# CRD2 (Crd2p) in Candida albicans [A0A1D8PL78]

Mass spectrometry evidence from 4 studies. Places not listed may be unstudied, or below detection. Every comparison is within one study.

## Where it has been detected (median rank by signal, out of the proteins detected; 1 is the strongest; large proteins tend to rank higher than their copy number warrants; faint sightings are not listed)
• cultured cells | rank 1300 of 3600 (3 studies, 360 to 1400)
• bone marrow-derived macrophages (Mus musculus with Candida albicans) | rank 3300 of 9300 (1 study)

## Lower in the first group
• 15 min copper stress vs before copper, wild type [Candida albicans cells]: 1.6× (n=3)
• 60 min copper stress vs before copper, wild type [Candida albicans cells]: 2.7× (n=2)